Title: Bos taurus DNPH1, 2'-deoxynucleoside 5'-phosphate N-hydrolase 1

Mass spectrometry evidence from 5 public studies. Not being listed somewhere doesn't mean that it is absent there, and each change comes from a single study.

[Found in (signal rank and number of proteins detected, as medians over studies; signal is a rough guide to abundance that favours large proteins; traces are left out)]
vitreous humor  rank 630 of 1200 (1 study)
anterior pituitary  rank 1800 of 3800 (1 study)
granulosa cells  rank 2100 of 4100 (1 study)
submandibular gland  rank 2000 of 3100 (1 study)

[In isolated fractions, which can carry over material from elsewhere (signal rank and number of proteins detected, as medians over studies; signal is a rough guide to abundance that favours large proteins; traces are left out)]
oviduct, decellularized extracellular matrix  rank 420 of 2500 (1 study)
ovarian medulla, decellularized extracellular matrix  rank 570 of 2200 (1 study)